Arabidopsis thaliana At4g10000 Thioredoxin family protein

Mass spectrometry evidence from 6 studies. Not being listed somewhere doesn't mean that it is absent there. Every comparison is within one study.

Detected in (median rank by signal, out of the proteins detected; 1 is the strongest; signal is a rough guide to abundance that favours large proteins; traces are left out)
- leaf — rank 1500 of 3700 (1 study)
- whole plant — rank 2700 of 7500 (2 studies, 2400 to 2900)
- leaf epidermis (Arabidopsis thaliana with Fusarium graminearum) — rank 2100 of 3600 (1 study)

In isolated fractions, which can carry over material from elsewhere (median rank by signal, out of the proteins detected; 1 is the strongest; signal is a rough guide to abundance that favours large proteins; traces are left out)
- shoot, thylakoids — rank 330 of 2600 (1 study)

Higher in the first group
- 24 h white light vs 0 h (etiolated) — whole seedlings of Arabidopsis thaliana Col-0 grown 3 days in the dark — 3.7× (n=3)
- 48 h white light vs 0 h (etiolated) — whole seedlings of Arabidopsis thaliana Col-0 grown 3 days in the dark — 5.8× (n=3)
- 72 h white light vs 0 h (etiolated) — whole seedlings of Arabidopsis thaliana Col-0 grown 3 days in the dark — 6.4× (n=3)
- 96 h white light vs 0 h (etiolated) — whole seedlings of Arabidopsis thaliana Col-0 grown 3 days in the dark — 8.2× (n=3)